**Xenopus tropicalis ndufa9 (NADH dehydrogenase [ubiquinone] 1 alpha subcomplex subunit 9, mitochondrial) [A0A803KL51]**

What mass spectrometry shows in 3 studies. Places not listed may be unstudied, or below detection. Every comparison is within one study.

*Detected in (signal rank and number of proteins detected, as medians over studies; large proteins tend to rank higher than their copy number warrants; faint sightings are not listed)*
- embryo: rank 360 of 1900 (1 study)
- toe tip with claw: rank 1200 of 2100 (1 study)

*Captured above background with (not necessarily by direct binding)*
- HA-E2f1 pull-down vs control pull-down, in anti-HA immunoprecipitates from stage 8 Xenopus tropicalis embryos: 2.2-fold (n=2)